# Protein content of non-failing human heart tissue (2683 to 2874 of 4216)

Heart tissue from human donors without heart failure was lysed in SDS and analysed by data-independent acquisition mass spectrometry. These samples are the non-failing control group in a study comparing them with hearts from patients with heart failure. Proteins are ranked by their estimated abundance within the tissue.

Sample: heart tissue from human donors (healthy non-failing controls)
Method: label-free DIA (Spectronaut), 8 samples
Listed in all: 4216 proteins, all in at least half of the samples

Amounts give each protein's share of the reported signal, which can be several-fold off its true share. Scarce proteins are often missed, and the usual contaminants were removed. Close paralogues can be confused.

| rank | gene name | accession | name | share (ppm) | detected in |
| --- | --- | --- | --- | --- | --- |
| 2683 | NTN4 | Q9HB63 | Netrin-4 | 11 | 8/8 |
| 2684 | TKFC | Q3LXA3 | Triokinase/FMN cyclase | 11 | 8/8 |
| 2685 | CD63 | P08962 | CD63 antigen | 11 | 8/8 |
| 2686 | ESAM | Q96AP7 | Endothelial cell-selective adhesion molecule | 11 | 8/8 |
| 2687 | SNRPA1 | P09661 | U2 small nuclear ribonucleoprotein A' | 10 | 8/8 |
| 2688 | DHRS7C | A6NNS2 | Dehydrogenase/reductase SDR family member 7C | 10 | 6/8 |
| 2689 | RBPMS | Q93062 | RNA-binding protein with multiple splicing | 10 | 8/8 |
| 2690 | LYRM2 | Q9NU23 | LYR motif-containing protein 2 | 10 | 8/8 |
| 2691 | APOB | P04114 | Apolipoprotein B-100 | 10 | 8/8 |
| 2692 | ACBD3 | Q9H3P7 | Golgi resident protein GCP60 | 10 | 8/8 |
| 2693 | STK38L | Q9Y2H1 | Serine/threonine-protein kinase 38-like | 10 | 8/8 |
| 2694 | TRIM47 | Q96LD4 | E3 ubiquitin-protein ligase TRIM47 | 10 | 8/8 |
| 2695 | MYOF | Q9NZM1 | Myoferlin | 10 | 8/8 |
| 2696 | ATP5MC1/ATP5MC3/ATP5MC2 | P05496 | ATP synthase F(0) complex subunit C1, mitochondrial | 10 | 8/8 |
| 2697 | CUL2 | Q13617 | Cullin-2 | 10 | 8/8 |
| 2698 | UBE2A | P49459 | Ubiquitin-conjugating enzyme E2 A | 10 | 7/8 |
| 2699 | OSGEP | Q9NPF4 | tRNA N6-adenosine threonylcarbamoyltransferase | 10 | 8/8 |
| 2700 | LYVE1 | Q9Y5Y7 | Lymphatic vessel endothelial hyaluronic acid receptor 1 | 10 | 8/8 |
| 2701 | CLYBL | Q8N0X4 | Citramalyl-CoA lyase, mitochondrial | 10 | 8/8 |
| 2702 | CHMP6 | Q96FZ7 | Charged multivesicular body protein 6 | 10 | 8/8 |
| 2703 | ITGB5 | P18084 | Integrin beta-5 | 10 | 8/8 |
| 2704 | UBR4 | Q5T4S7 | E3 ubiquitin-protein ligase UBR4 | 10 | 8/8 |
| 2705 | GLA | P06280 | Alpha-galactosidase A | 10 | 8/8 |
| 2706 | CMTR1 | Q8N1G2 | Cap-specific mRNA (nucleoside-2'-O-)-methyltransferase 1 | 10 | 8/8 |
| 2707 | TFB1M | Q8WVM0 | Dimethyladenosine transferase 1, mitochondrial | 10 | 8/8 |
| 2708 | GIMAP4 | Q9NUV9 | GTPase IMAP family member 4 | 10 | 8/8 |
| 2709 | AIMP2 | Q13155 | Aminoacyl tRNA synthase complex-interacting multifunctional protein 2 | 10 | 8/8 |
| 2710 | MBNL2 | Q5VZF2 | Muscleblind-like protein 2 | 10 | 8/8 |
| 2711 | SPART | Q8N0X7 | Spartin | 10 | 7/8 |
| 2712 | RPS6KA3 | P51812 | Ribosomal protein S6 kinase alpha-3 | 10 | 8/8 |
| 2713 | CSNK1D | P48730 | Casein kinase I isoform delta | 10 | 8/8 |
| 2714 | PPP2R5C | Q13362 | Serine/threonine-protein phosphatase 2A 56 kDa regulatory subunit gamma isoform | 10 | 8/8 |
| 2715 | GATM | P50440 | Glycine amidinotransferase, mitochondrial | 10 | 8/8 |
| 2716 | MRM3 | Q9HC36 | rRNA methyltransferase 3, mitochondrial | 10 | 8/8 |
| 2717 | TRAPPC4 | Q9Y296 | Trafficking protein particle complex subunit 4 | 10 | 8/8 |
| 2718 | NUCB2 | P80303 | Nucleobindin-2 | 10 | 8/8 |
| 2719 | TRDN | Q13061 | Triadin | 10 | 8/8 |
| 2720 | RBM15 | Q96T37 | RNA-binding protein 15 | 10 | 8/8 |
| 2721 | MCAT | Q8IVS2 | Malonyl-CoA-acyl carrier protein transacylase, mitochondrial | 10 | 8/8 |
| 2722 | HNMT | P50135 | Histamine N-methyltransferase | 10 | 8/8 |
| 2723 | KPNA3 | O00505 | Importin subunit alpha-4 | 10 | 8/8 |
| 2724 | ANKFY1 | Q9P2R3 | Rabankyrin-5 | 10 | 8/8 |
| 2725 | IGFBP2 | P18065 | Insulin-like growth factor-binding protein 2 | 10 | 8/8 |
| 2726 | TIMM29 | Q9BSF4 | Mitochondrial import inner membrane translocase subunit Tim29 | 10 | 8/8 |
| 2727 | ACP2 | P11117 | Lysosomal acid phosphatase | 10 | 8/8 |
| 2728 | ABR | Q12979 | Active breakpoint cluster region-related protein | 10 | 8/8 |
| 2729 | ADAMTSL4 | Q6UY14 | ADAMTS-like protein 4 | 10 | 8/8 |
| 2730 | DLG1 | Q12959 | Disks large homolog 1 | 10 | 8/8 |
| 2731 | NTPCR | Q9BSD7 | Cancer-related nucleoside-triphosphatase | 10 | 8/8 |
| 2732 | KLKB1 | P03952 | Plasma kallikrein | 10 | 8/8 |
| 2733 | HTATIP2 | Q9BUP3 | Protein HTATIP2 | 10 | 8/8 |
| 2734 | EXOSC8 | Q96B26 | Exosome complex component RRP43 | 10 | 8/8 |
| 2735 | MAP1A | P78559 | Microtubule-associated protein 1A | 10 | 8/8 |
| 2736 | PHLDB1 | Q86UU1 | Pleckstrin homology-like domain family B member 1 | 10 | 8/8 |
| 2737 | GFUS | Q13630 | GDP-L-fucose synthase | 10 | 8/8 |
| 2738 | GALNT16 | Q8N428 | Polypeptide N-acetylgalactosaminyltransferase 16 | 10 | 8/8 |
| 2739 | EMC3 | Q9P0I2 | ER membrane protein complex subunit 3 | 10 | 8/8 |
| 2740 | ATL3 | Q6DD88 | Atlastin-3 | 10 | 8/8 |
| 2741 | BNIP2 | Q12982 | BCL2/adenovirus E1B 19 kDa protein-interacting protein 2 | 10 | 8/8 |
| 2742 | NT5C3A | Q9H0P0 | Cytosolic 5'-nucleotidase 3A | 10 | 8/8 |
| 2743 | VPS26B | Q4G0F5 | Vacuolar protein sorting-associated protein 26B | 10 | 8/8 |
| 2744 | LIMS2 | Q7Z4I7 | LIM and senescent cell antigen-like-containing domain protein 2 | 10 | 8/8 |
| 2745 | DNAJC8 | O75937 | DnaJ homolog subfamily C member 8 | 10 | 8/8 |
| 2746 | CLIC2 | O15247 | Chloride intracellular channel protein 2 | 10 | 8/8 |
| 2747 | C2 | P06681 | Complement C2 | 10 | 8/8 |
| 2748 | ABRAXAS2 | Q15018 | BRISC complex subunit Abraxas 2 | 10 | 8/8 |
| 2749 | TSG101 | Q99816 | Tumor susceptibility gene 101 protein | 10 | 8/8 |
| 2750 | CLTA | P09496 | Clathrin light chain A | 10 | 8/8 |
| 2751 | IGKV2D-24/IGKV2-24 | A0A075B6R9 | Probable non-functional immunoglobulin kappa variable 2D-24 | 10 | 8/8 |
| 2752 | UNG | P13051 | Uracil-DNA glycosylase | 10 | 8/8 |
| 2753 | TXNDC12 | O95881 | Thioredoxin domain-containing protein 12 | 10 | 8/8 |
| 2754 | TNS2 | Q63HR2 | Tensin-2 | 10 | 8/8 |
| 2755 | PLPP7 | Q8NBV4 | Inactive phospholipid phosphatase 7 | 10 | 8/8 |
| 2756 | ITPA | Q9BY32 | Inosine triphosphate pyrophosphatase | 10 | 7/8 |
| 2757 | IL17D | Q8TAD2 | Interleukin-17D | 9.9 | 8/8 |
| 2758 | RHOB | P62745 | Rho-related GTP-binding protein RhoB | 9.9 | 8/8 |
| 2759 | SF1 | Q15637 | Splicing factor 1 | 9.9 | 8/8 |
| 2760 | ABCF2 | Q9UG63 | ATP-binding cassette sub-family F member 2 | 9.9 | 8/8 |
| 2761 | ISCA1 | Q9BUE6 | Iron-sulfur cluster assembly 1 homolog, mitochondrial | 9.9 | 8/8 |
| 2762 | TATDN3 | Q17R31 | Deoxyribonuclease TATDN3 | 9.9 | 8/8 |
| 2763 | RAB2B | Q8WUD1 | Ras-related protein Rab-2B | 9.9 | 8/8 |
| 2764 | DRAP1 | Q14919 | Dr1-associated corepressor | 9.9 | 8/8 |
| 2765 | RNASE1 | P07998 | Ribonuclease pancreatic | 9.8 | 8/8 |
| 2766 | TXNIP | Q9H3M7 | Thioredoxin-interacting protein | 9.8 | 8/8 |
| 2767 | VPS45 | Q9NRW7 | Vacuolar protein sorting-associated protein 45 | 9.8 | 8/8 |
| 2768 | MAP2K3 | P46734 | Dual specificity mitogen-activated protein kinase kinase 3 | 9.8 | 8/8 |
| 2769 | PLBD2 | Q8NHP8 | Putative phospholipase B-like 2 | 9.8 | 8/8 |
| 2770 | COPZ2 | Q9P299 | Coatomer subunit zeta-2 | 9.8 | 8/8 |
| 2771 | FAM3C | Q92520 | Protein FAM3C | 9.8 | 8/8 |
| 2772 | TK2 | O00142 | Thymidine kinase 2, mitochondrial | 9.8 | 8/8 |
| 2773 | LETMD1 | Q6P1Q0 | LETM1 domain-containing protein 1 | 9.8 | 8/8 |
| 2774 | ARIH2 | O95376 | E3 ubiquitin-protein ligase ARIH2 | 9.8 | 8/8 |
| 2775 | PPTC7 | Q8NI37 | Protein phosphatase PTC7 homolog | 9.8 | 8/8 |
| 2776 | RAB3GAP2 | Q9H2M9 | Rab3 GTPase-activating protein non-catalytic subunit | 9.8 | 8/8 |
| 2777 | PCNA | P12004 | Proliferating cell nuclear antigen | 9.8 | 8/8 |
| 2778 | ACBD5 | Q5T8D3 | Acyl-CoA-binding domain-containing protein 5 | 9.8 | 8/8 |
| 2779 | CYTH3 | O43739 | Cytohesin-3 | 9.7 | 8/8 |
| 2780 | MYCT1 | Q8N699 | Myc target protein 1 | 9.7 | 8/8 |
| 2781 | FUCA1 | P04066 | Tissue alpha-L-fucosidase | 9.7 | 8/8 |
| 2782 | PELO | Q9BRX2 | Protein pelota homolog | 9.7 | 8/8 |
| 2783 | PPP2R3A | Q06190 | Serine/threonine-protein phosphatase 2A regulatory subunit B'' subunit alpha | 9.7 | 8/8 |
| 2784 | G6PD | P11413 | Glucose-6-phosphate 1-dehydrogenase | 9.7 | 8/8 |
| 2785 | PTMA | P06454 | Prothymosin alpha | 9.7 | 8/8 |
| 2786 | PPP3CA | Q08209 | Protein phosphatase 3 catalytic subunit alpha | 9.7 | 8/8 |
| 2787 | FASN | P49327 | Fatty acid synthase | 9.6 | 8/8 |
| 2788 | PPID | Q08752 | Peptidyl-prolyl cis-trans isomerase D | 9.6 | 8/8 |
| 2789 | IGLV2-11 | P01706 | Immunoglobulin lambda variable 2-11 | 9.6 | 8/8 |
| 2790 | SRPRA | P08240 | Signal recognition particle receptor subunit alpha | 9.6 | 8/8 |
| 2791 | ARHGEF6 | Q15052 | Rho guanine nucleotide exchange factor 6 | 9.6 | 8/8 |
| 2792 | PDE4DIP | Q5VU43 | Myomegalin | 9.6 | 8/8 |
| 2793 | LYPLA2 | O95372 | Acyl-protein thioesterase 2 | 9.6 | 8/8 |
| 2794 | OVCA2 | Q8WZ82 | Esterase OVCA2 | 9.6 | 8/8 |
| 2795 | EIF1AX | P47813 | Eukaryotic translation initiation factor 1A, X-chromosomal | 9.6 | 8/8 |
| 2796 | PGGT1B | P53609 | Geranylgeranyl transferase type-1 subunit beta | 9.6 | 8/8 |
| 2797 | SNX17 | Q15036 | Sorting nexin-17 | 9.5 | 8/8 |
| 2798 | WDR82 | Q6UXN9 | WD repeat-containing protein 82 | 9.5 | 8/8 |
| 2799 | KYAT3 | Q6YP21 | Kynurenine--oxoglutarate transaminase 3 | 9.5 | 8/8 |
| 2800 | KANK1 | Q14678 | KN motif and ankyrin repeat domain-containing protein 1 | 9.5 | 8/8 |
| 2801 | CSPG4 | Q6UVK1 | Chondroitin sulfate proteoglycan 4 | 9.5 | 8/8 |
| 2802 | OSTF1 | Q92882 | Osteoclast-stimulating factor 1 | 9.5 | 8/8 |
| 2803 | NUMA1 | Q14980 | Nuclear mitotic apparatus protein 1 | 9.5 | 8/8 |
| 2804 | CXADR | P78310 | Coxsackievirus and adenovirus receptor | 9.5 | 8/8 |
| 2805 | ECM1 | Q16610 | Extracellular matrix protein 1 | 9.5 | 8/8 |
| 2806 | ZYX | Q15942 | Zyxin | 9.5 | 8/8 |
| 2807 | SDHAF1 | A6NFY7 | Succinate dehydrogenase assembly factor 1, mitochondrial | 9.5 | 8/8 |
| 2808 | MAP2K4 | P45985 | Dual specificity mitogen-activated protein kinase kinase 4 | 9.5 | 8/8 |
| 2809 | GRN | P28799 | Progranulin | 9.5 | 8/8 |
| 2810 | SRRT | Q9BXP5 | Serrate RNA effector molecule homolog | 9.5 | 8/8 |
| 2811 | SMYD5 | Q6GMV2 | Protein-lysine N-trimethyltransferase SMYD5 | 9.5 | 8/8 |
| 2812 | TRIM54 | Q9BYV2 | Tripartite motif-containing protein 54 | 9.5 | 8/8 |
| 2813 | PIP4K2A | P48426 | Phosphatidylinositol 5-phosphate 4-kinase type-2 alpha | 9.4 | 8/8 |
| 2814 | PPCS | Q9HAB8 | Phosphopantothenate--cysteine ligase | 9.4 | 8/8 |
| 2815 | AIP | O00170 | AH receptor-interacting protein | 9.4 | 8/8 |
| 2816 | PLOD1 | Q02809 | Procollagen-lysine,2-oxoglutarate 5-dioxygenase 1 | 9.4 | 8/8 |
| 2817 | PLEKHA6 | Q9Y2H5 | Pleckstrin homology domain-containing family A member 6 | 9.4 | 8/8 |
| 2818 | PLP1 | P60201 | Myelin proteolipid protein | 9.4 | 8/8 |
| 2819 | EIF2B3 | Q9NR50 | Translation initiation factor eIF2B subunit gamma | 9.4 | 8/8 |
| 2820 | S1PR1 | P21453 | Sphingosine 1-phosphate receptor 1 | 9.4 | 8/8 |
| 2821 | CDH1 | P12830 | Cadherin-1 | 9.4 | 8/8 |
| 2822 | WIPI2 | Q9Y4P8 | WD repeat domain phosphoinositide-interacting protein 2 | 9.4 | 8/8 |
| 2823 | LMOD1 | P29536 | Leiomodin-1 | 9.4 | 8/8 |
| 2824 | DDO | Q99489 | D-aspartate oxidase | 9.4 | 8/8 |
| 2825 | ENDOD1 | O94919 | Endonuclease domain-containing 1 protein | 9.4 | 8/8 |
| 2826 | UBQLN1 | Q9UMX0 | Ubiquilin-1 | 9.3 | 8/8 |
| 2827 | SCN5A | Q14524 | Sodium channel protein type 5 subunit alpha | 9.3 | 8/8 |
| 2828 | RAE1 | P78406 | mRNA export factor RAE1 | 9.3 | 8/8 |
| 2829 | COX19 | Q49B96 | Cytochrome c oxidase assembly protein COX19 | 9.3 | 8/8 |
| 2830 | PLIN2 | Q99541 | Perilipin-2 | 9.3 | 8/8 |
| 2831 | DENR | O43583 | Density-regulated protein | 9.3 | 8/8 |
| 2832 | SF3B6 | Q9Y3B4 | Splicing factor 3B subunit 6 | 9.2 | 8/8 |
| 2833 | RIC8A | Q9NPQ8 | Chaperone Ric-8A | 9.2 | 8/8 |
| 2834 | DNAJC30 | Q96LL9 | DnaJ homolog subfamily C member 30, mitochondrial | 9.2 | 8/8 |
| 2835 | THNSL1 | Q8IYQ7 | Threonine synthase-like 1 | 9.2 | 8/8 |
| 2836 | TMEM120A | Q9BXJ8 | Transmembrane protein 120A | 9.2 | 8/8 |
| 2837 | OSBPL1A | Q9BXW6 | Oxysterol-binding protein-related protein 1 | 9.2 | 8/8 |
| 2838 | IGKV1-8 | A0A0C4DH67 | Immunoglobulin kappa variable 1-8 | 9.2 | 8/8 |
| 2839 | OSGEPL1 | Q9H4B0 | tRNA N6-adenosine threonylcarbamoyltransferase, mitochondrial | 9.2 | 8/8 |
| 2840 | AGO2 | Q9UKV8 | Protein argonaute-2 | 9.2 | 8/8 |
| 2841 | DBNL | Q9UJU6 | Drebrin-like protein | 9.2 | 8/8 |
| 2842 | COMMD2 | Q86X83 | COMM domain-containing protein 2 | 9.1 | 8/8 |
| 2843 | RBBP7 | Q16576 | Histone-binding protein RBBP7 | 9.1 | 8/8 |
| 2844 | OTUD6B | Q8N6M0 | Deubiquitinase OTUD6B | 9.1 | 8/8 |
| 2845 | MRPS18C | Q9Y3D5 | Small ribosomal subunit protein bS18m | 9.1 | 8/8 |
| 2846 | PPP1R14A | Q96A00 | Protein phosphatase 1 regulatory subunit 14A | 9.1 | 8/8 |
| 2847 | GTPBP1 | O00178 | GTP-binding protein 1 | 9.1 | 8/8 |
| 2848 | AP1S2 | P56377 | AP-1 complex subunit sigma-2 | 9.1 | 8/8 |
| 2849 | PFDN4 | Q9NQP4 | Prefoldin subunit 4 | 9.1 | 8/8 |
| 2850 | SARNP | P82979 | SAP domain-containing ribonucleoprotein | 9.1 | 8/8 |
| 2851 | POFUT2 | Q9Y2G5 | GDP-fucose protein O-fucosyltransferase 2 | 9.1 | 8/8 |
| 2852 | THOP1 | P52888 | Thimet oligopeptidase | 9.1 | 8/8 |
| 2853 | ARFGAP2 | Q8N6H7 | ADP-ribosylation factor GTPase-activating protein 2 | 9.1 | 8/8 |
| 2854 | PIGK | Q92643 | GPI-anchor transamidase | 9.1 | 8/8 |
| 2855 | GRB14 | Q14449 | Growth factor receptor-bound protein 14 | 9.1 | 6/8 |
| 2856 | LUC7L2 | Q9Y383 | Putative RNA-binding protein Luc7-like 2 | 9 | 8/8 |
| 2857 | LRRC20 | Q8TCA0 | Leucine-rich repeat-containing protein 20 | 9 | 8/8 |
| 2858 | OLFML3 | Q9NRN5 | Olfactomedin-like protein 3 | 9 | 8/8 |
| 2859 | AGO1 | Q9UL18 | Protein argonaute-1 | 9 | 8/8 |
| 2860 | GIMAP8 | Q8ND71 | GTPase IMAP family member 8 | 9 | 8/8 |
| 2861 | PRKCA | P17252 | Protein kinase C alpha type | 9 | 8/8 |
| 2862 | TARS2 | Q9BW92 | Threonine--tRNA ligase, mitochondrial | 9 | 8/8 |
| 2863 | SCPEP1 | Q9HB40 | Retinoid-inducible serine carboxypeptidase | 9 | 8/8 |
| 2864 | HLA-C | P10321 | HLA class I histocompatibility antigen, C alpha chain | 9 | 8/8 |
| 2865 | MRPS10 | P82664 | Small ribosomal subunit protein uS10m | 8.9 | 8/8 |
| 2866 | RAB33B | Q9H082 | Ras-related protein Rab-33B | 8.9 | 8/8 |
| 2867 | DCTN5 | Q9BTE1 | Dynactin subunit 5 | 8.9 | 8/8 |
| 2868 | PLA2G15 | Q8NCC3 | Lysosomal phospholipase A and acyltransferase | 8.9 | 8/8 |
| 2869 | INSR | P06213 | Insulin receptor | 8.9 | 8/8 |
| 2870 | PPP1R2 | P41236 | Protein phosphatase inhibitor 2 | 8.9 | 8/8 |
| 2871 | SF3A1 | Q15459 | Splicing factor 3A subunit 1 | 8.9 | 8/8 |
| 2872 | MBOAT7 | Q96N66 | Membrane-bound acylglycerophosphatidylinositol O-acyltransferase MBOAT7 | 8.9 | 8/8 |
| 2873 | GPAT4 | Q86UL3 | Glycerol-3-phosphate acyltransferase 4 | 8.9 | 8/8 |
| 2874 | USP10 | Q14694 | Ubiquitin carboxyl-terminal hydrolase 10 | 8.9 | 8/8 |